**PF3D7_1444100 – MSP domain-containing protein, Plasmodium falciparum**

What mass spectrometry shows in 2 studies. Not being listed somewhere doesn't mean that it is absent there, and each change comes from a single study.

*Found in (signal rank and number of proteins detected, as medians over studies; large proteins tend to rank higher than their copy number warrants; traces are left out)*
* cultured cells	no. 1500 of 4200 (1 study)
* gametocytes	no. 2500 of 4300 (1 study)
* asexual blood stage (Plasmodium falciparum with Homo sapiens)	no. 3700 of 5900 (1 study)

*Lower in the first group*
* GID2 knockout vs wild type [Plasmodium falciparum parasites in cultured human red blood cells, whole cell lysate]: 1.9x (n=5)
* GD1 knockout vs wild type, day 5 [Plasmodium falciparum gametocytes in cultured human red blood cells]: 2.5x (n=5)
* DPL deletion vs wild type, day 6 [Plasmodium falciparum IGP2 gametocytes in cultured human red blood cells]: 3.3x (n=4)
* DPL deletion vs wild type, day 9 [Plasmodium falciparum IGP2 gametocytes in cultured human red blood cells]: 6.5x (n=4)
* DPL deletion vs wild type, day 12 [Plasmodium falciparum IGP2 gametocytes in cultured human red blood cells]: 8.1x (n=4)